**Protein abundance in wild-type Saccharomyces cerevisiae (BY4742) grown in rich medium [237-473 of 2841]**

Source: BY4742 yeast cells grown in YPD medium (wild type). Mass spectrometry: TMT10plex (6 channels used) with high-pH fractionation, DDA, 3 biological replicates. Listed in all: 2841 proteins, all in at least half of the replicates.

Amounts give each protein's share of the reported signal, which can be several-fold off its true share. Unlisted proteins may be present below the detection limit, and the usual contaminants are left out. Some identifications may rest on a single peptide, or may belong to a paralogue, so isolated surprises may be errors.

symbol,description,abundance (%)
HSC82,ATP-dependent molecular chaperone HSC82,0.1
ARO9,Aromatic amino acid aminotransferase 2,0.1
RPL28,Large ribosomal subunit protein uL15,0.1
QCR2,"Cytochrome b-c1 complex subunit 2, mitochondrial",0.1
PGM2,Phosphoglucomutase 2,0.1
HSP82,ATP-dependent molecular chaperone HSP82,0.1
PDA1,"Pyruvate dehydrogenase E1 component subunit alpha, mitochondrial",0.1
NOP1,rRNA 2'-O-methyltransferase fibrillarin,0.1
ABP1,Actin-binding protein,0.1
YOL057W,Probable dipeptidyl peptidase 3,0.1
SPT16,FACT complex subunit SPT16,0.1
KGD1,"2-oxoglutarate dehydrogenase, mitochondrial",0.1
YMR099C,Glucose-6-phosphate 1-epimerase,0.1
PEP4,Saccharopepsin,0.1
YNL134C,Uncharacterized protein YNL134C,0.1
IDH2,"Isocitrate dehydrogenase [NAD] subunit 2, mitochondrial",0.1
NOG1,Nucleolar GTP-binding protein 1,0.099
MTC1,Maintenance of telomere capping protein 1,0.099
RPB2,DNA-directed RNA polymerase II subunit RPB2,0.099
NSR1,Nuclear localization sequence-binding protein,0.098
ADE2,Phosphoribosylaminoimidazole carboxylase,0.098
TRM82,tRNA (guanine-N(7)-)-methyltransferase non-catalytic subunit TRM82,0.098
NTH1,Cytosolic neutral trehalase,0.098
GLY1,Low specificity L-threonine aldolase,0.097
GLK1,Glucokinase-1,0.097
GLR1,Glutathione reductase,0.097
RPL6B,Large ribosomal subunit protein eL6B,0.097
RNR1,Ribonucleoside-diphosphate reductase large chain 1,0.097
ARO1,Pentafunctional AROM polypeptide,0.097
HSP78,"Heat shock protein 78, mitochondrial",0.096
LPD1,"Dihydrolipoyl dehydrogenase, mitochondrial",0.096
RPN5,26S proteasome regulatory subunit RPN5,0.095
RPL27A,Large ribosomal subunit protein eL27A,0.094
WRS1,"Tryptophan--tRNA ligase, cytoplasmic",0.094
HIS1,ATP phosphoribosyltransferase,0.094
LYS12,"Homoisocitrate dehydrogenase, mitochondrial",0.094
RPS18A,Small ribosomal subunit protein uS13A,0.094
ILV2,"Acetolactate synthase catalytic subunit, mitochondrial",0.093
QRI1,UDP-N-acetylglucosamine pyrophosphorylase,0.092
RPS12,Small ribosomal subunit protein eS12,0.092
MIS1,"C-1-tetrahydrofolate synthase, mitochondrial",0.092
FUN12,Eukaryotic translation initiation factor 5B,0.092
PGM1,Phosphoglucomutase 1,0.092
PCS60,Oxalate--CoA ligase,0.092
SEC14,SEC14 cytosolic factor,0.092
CRN1,Coronin-like protein,0.091
MTR4,ATP-dependent RNA helicase DOB1,0.091
RFA1,Replication factor A protein 1,0.09
LIA1,Deoxyhypusine hydroxylase,0.09
YMR027W,Damage-control phosphatase YMR027W,0.09
ARB1,ABC transporter ATP-binding protein ARB1,0.09
YPR1,Aldehyde reductase YPR1,0.089
SXM1,Importin beta SMX1,0.089
PRO3,Pyrroline-5-carboxylate reductase,0.089
LAT1,"Dihydrolipoyllysine-residue acetyltransferase component of pyruvate dehydrogenase complex, mitochondrial",0.089
COF1,Cofilin,0.089
SEC27,Coatomer subunit beta',0.088
AAH1,Adenine deaminase,0.088
TRR1,Thioredoxin reductase 1,0.088
RPN9,26S proteasome regulatory subunit RPN9,0.087
RPL42A,Large ribosomal subunit protein eL42A,0.087
LAP2,Leucine aminopeptidase 2,0.087
DLD3,D-2-hydroxyglutarate--pyruvate transhydrogenase DLD3,0.087
SAM4,Homocysteine S-methyltransferase 2,0.087
GPD1,Glycerol-3-phosphate dehydrogenase [NAD(+)] 1,0.087
NOP58,Nucleolar protein 58,0.087
SEC7,ADP-ribosylation factor guanine nucleotide-exchange factor SEC7,0.086
CCT8,T-complex protein 1 subunit theta,0.086
ASN2,Asparagine synthetase [glutamine-hydrolyzing] 2,0.086
ZPR1,Zinc finger chaperone ZPR1,0.086
GDI1,Rab GDP-dissociation inhibitor,0.086
TY1B-PR1,Transposon Ty1-PR1 Gag-Pol polyprotein,0.086
URA5,Orotate phosphoribosyltransferase 1,0.085
ERG10,Acetyl-CoA acetyltransferase,0.085
SPE3,Spermidine synthase SPE3,0.085
PWP1,Periodic tryptophan protein 1,0.085
CCT5,T-complex protein 1 subunit epsilon,0.085
EGD2,Nascent polypeptide-associated complex subunit alpha,0.085
FUM1,"Fumarate hydratase, mitochondrial",0.084
PDR5,Pleiotropic ABC efflux transporter of multiple drugs,0.084
RPP2A,Large ribosomal subunit protein P2A,0.084
VPS1,Vacuolar protein sorting-associated protein 1,0.083
RLI1,Translation initiation factor RLI1,0.083
GPP2,Glycerol-1-phosphate phosphohydrolase 2,0.083
RPS15,Small ribosomal subunit protein uS19,0.083
LAP3,"Cysteine proteinase 1, mitochondrial",0.083
TUF1,"Elongation factor Tu, mitochondrial",0.083
YMR226C,NADP-dependent 3-hydroxy acid dehydrogenase,0.082
GCN1,eIF-2-alpha kinase activator GCN1,0.082
WTM1,Transcriptional modulator WTM1,0.082
ABF2,"ARS-binding factor 2, mitochondrial",0.082
SAM2,S-adenosylmethionine synthase 2,0.082
SHB17,"Sedoheptulose 1,7-bisphosphatase",0.081
NOP13,Nucleolar protein 13,0.08
RPS7B,Small ribosomal subunit protein eS7B,0.08
EDE1,EH domain-containing and endocytosis protein 1,0.079
NMA111,Pro-apoptotic serine protease NMA111,0.079
ILV1,"Threonine dehydratase, mitochondrial",0.079
DED1,ATP-dependent RNA helicase DED1,0.079
SAM1,S-adenosylmethionine synthase 1,0.079
HPT1,Hypoxanthine-guanine phosphoribosyltransferase,0.079
MCR1,NADH-cytochrome b5 reductase 2,0.078
HHF1,Histone H4,0.078
TRM3,tRNA (guanosine(18)-2'-O)-methyltransferase,0.078
YER156C,MYG1 protein YER156C,0.078
MBF1,Multiprotein-bridging factor 1,0.078
UTP22,U3 small nucleolar RNA-associated protein 22,0.078
RPL16A,Large ribosomal subunit protein uL13A,0.078
RPA135,DNA-directed RNA polymerase I subunit RPA135,0.077
UGA1,4-aminobutyrate aminotransferase,0.077
RPL34B,Large ribosomal subunit protein eL34B,0.077
IKI3,Elongator complex protein 1,0.077
GPD2,"Glycerol-3-phosphate dehydrogenase [NAD(+)] 2, mitochondrial",0.077
TRP2,Anthranilate synthase component 1,0.077
PPT1,Serine/threonine-protein phosphatase T,0.077
SUB2,ATP-dependent RNA helicase SUB2,0.077
OXP1,5-oxoprolinase,0.077
PAA1,Polyamine N-acetyltransferase 1,0.076
SBP1,Single-stranded nucleic acid-binding protein,0.076
SUP35,Eukaryotic peptide chain release factor GTP-binding subunit,0.076
TMA108,Protein TMA108,0.076
CPR6,Peptidyl-prolyl cis-trans isomerase CPR6,0.076
NOP7,Pescadillo homolog,0.076
GLC7,Serine/threonine-protein phosphatase PP1-2,0.075
PRE8,Proteasome subunit alpha type-2,0.075
CCT7,T-complex protein 1 subunit eta,0.075
TPA1,"Prolyl 3,4-dihydroxylase TPA1",0.075
FAA1,Long-chain-fatty-acid--CoA ligase 1,0.074
SVF1,Ceramide-binding protein SVF1,0.074
TIF5,Eukaryotic translation initiation factor 5,0.074
PRM15,Phosphoribomutase,0.074
PMA1,Plasma membrane ATPase 1,0.074
CAM1,Elongation factor 1-gamma 1,0.073
REE1,Regulation of enolase protein 1,0.073
GLN1,Glutamine synthetase,0.073
CPS1,Carboxypeptidase S,0.073
NAP1,Nucleosome assembly protein,0.072
VIP1,Inositol hexakisphosphate and diphosphoinositol-pentakisphosphate kinase,0.072
IDI1,Isopentenyl-diphosphate delta-isomerase,0.072
SEC24,Protein transport protein SEC24,0.072
ARO3,"Phospho-2-dehydro-3-deoxyheptonate aldolase, phenylalanine-inhibited",0.072
TRP3,Multifunctional tryptophan biosynthesis protein,0.072
ELP2,Elongator complex protein 2,0.071
BAT2,"Branched-chain-amino-acid aminotransferase, cytosolic",0.071
AIP1,Actin-interacting protein 1,0.071
ADH6,NADP-dependent alcohol dehydrogenase 6,0.071
DBP5,ATP-dependent RNA helicase DBP5,0.071
FAA4,Long-chain-fatty-acid--CoA ligase 4,0.07
SGT2,Small glutamine-rich tetratricopeptide repeat-containing protein 2,0.07
CRP1,Cruciform DNA-recognizing protein 1,0.07
YFR006W,Uncharacterized peptidase YFR006W,0.07
ARO7,Chorismate mutase,0.07
TPS2,Trehalose-phosphatase,0.07
POR1,Non-selective voltage-gated ion channel 1,0.07
SUI3,Eukaryotic translation initiation factor 2 subunit beta,0.069
GUK1,Guanylate kinase,0.069
GBP2,Serine/arginine (SR)-type shuttling mRNA binding protein GBP2,0.069
HAM1,Inosine triphosphate pyrophosphatase,0.069
PCK1,Phosphoenolpyruvate carboxykinase (ATP),0.068
TMA20,Translation machinery-associated protein 20,0.068
CCT3,T-complex protein 1 subunit gamma,0.068
MLP1,Protein MLP1,0.068
RPS27A,Small ribosomal subunit protein eS27A,0.067
PPX1,Polyphosphatase,0.067
POB3,FACT complex subunit POB3,0.067
GVP36,Protein GVP36,0.067
PRE5,Proteasome subunit alpha type-6,0.066
NOC2,Nucleolar complex protein 2,0.066
PDX3,Pyridoxamine 5'-phosphate oxidase,0.066
EMI2,Putative glucokinase-2,0.066
ARX1,Probable metalloprotease ARX1,0.066
TSL1,Trehalose synthase complex regulatory subunit TSL1,0.066
SFM1,Protein arginine N-methyltransferase SFM1,0.066
APA1,Protein APA1,0.066
URA4,Dihydroorotase,0.065
YDJ1,Mitochondrial protein import protein MAS5,0.065
TUM1,Thiosulfate sulfurtransferase TUM1,0.065
VTC4,Vacuolar transporter chaperone complex subunit 4,0.065
MDH3,"Malate dehydrogenase, peroxisomal",0.064
PCM1,Phosphoacetylglucosamine mutase,0.064
CBF5,H/ACA ribonucleoprotein complex subunit CBF5,0.064
PDB1,"Pyruvate dehydrogenase E1 component subunit beta, mitochondrial",0.064
SFB3,SED5-binding protein 3,0.064
ENP2,Ribosome biogenesis protein ENP2,0.064
DEF1,RNA polymerase II degradation factor 1,0.064
HIS6,1-(5-phosphoribosyl)-5-[(5-phosphoribosylamino)methylideneamino] imidazole-4-carboxamide isomerase,0.064
TIF34,Eukaryotic translation initiation factor 3 subunit I,0.064
NOP56,Nucleolar protein 56,0.063
MSN5,Protein MSN5,0.063
IDP1,"Isocitrate dehydrogenase [NADP], mitochondrial",0.063
TPS1,"Alpha,alpha-trehalose-phosphate synthase [UDP-forming] 56 kDa subunit",0.063
OM45,Mitochondrial outer membrane protein OM45,0.063
LYS9,"Saccharopine dehydrogenase [NADP(+), L-glutamate-forming]",0.063
PRE10,Probable proteasome subunit alpha type-7,0.063
YMR090W,UPF0659 protein YMR090W,0.063
LSC1,"Succinate--CoA ligase [ADP-forming] subunit alpha, mitochondrial",0.062
RVB2,RuvB-like protein 2,0.062
NUG1,Nuclear GTP-binding protein NUG1,0.062
SER2,Phosphoserine phosphatase,0.062
KRI1,Protein KRI1,0.062
TRL1,tRNA ligase,0.062
PUT2,"Delta-1-pyrroline-5-carboxylate dehydrogenase, mitochondrial",0.062
HYR1,Glutathione peroxidase-like peroxiredoxin HYR1,0.062
CDC53,Cell division control protein 53,0.062
FPR4,FK506-binding protein 4,0.062
PHO13,4-nitrophenylphosphatase,0.061
ATP2,"ATP synthase subunit beta, mitochondrial",0.061
GLO2,"Hydroxyacylglutathione hydrolase, cytoplasmic isozyme",0.061
URA6,Uridylate kinase,0.061
SEC28,Coatomer subunit epsilon,0.061
SER1,Phosphoserine aminotransferase,0.061
GRE2,NADPH-dependent methylglyoxal reductase GRE2,0.061
RPN8,26S proteasome regulatory subunit RPN8,0.061
SEC23,Protein transport protein SEC23,0.061
BLM10,Proteasome activator BLM10,0.06
DOA1,Protein DOA1,0.06
BCP1,Protein BCP1,0.06
PYC2,Pyruvate carboxylase 2,0.06
HEM13,Oxygen-dependent coproporphyrinogen-III oxidase,0.06
TIF4631,Eukaryotic initiation factor 4F subunit p150,0.06
FAP7,Adenylate kinase isoenzyme 6 homolog FAP7,0.06
ARO4,"Phospho-2-dehydro-3-deoxyheptonate aldolase, tyrosine-inhibited",0.06
RRP12,Ribosomal RNA-processing protein 12,0.06
SFA1,S-(hydroxymethyl)glutathione dehydrogenase,0.06
ZTA1,Probable quinone oxidoreductase,0.06
CUB1,Cu(2+) suppressing and bleomycin sensitive protein 1,0.059
RPS1B,Small ribosomal subunit protein eS1B,0.059
SIS1,Protein SIS1,0.059
SDS22,Protein phosphatase 1 regulatory subunit SDS22,0.059
PUP2,Proteasome subunit alpha type-5,0.058
YGR111W,Uncharacterized protein YGR111W,0.058
TOM1,E3 ubiquitin-protein ligase TOM1,0.058
MET22,"3'(2'),5'-bisphosphate nucleotidase",0.058
RPT2,26S proteasome regulatory subunit 4 homolog,0.058
RPS28B,Small ribosomal subunit protein eS28B,0.058
GET3,ATPase GET3,0.058
MRP8,Uncharacterized protein MRP8,0.058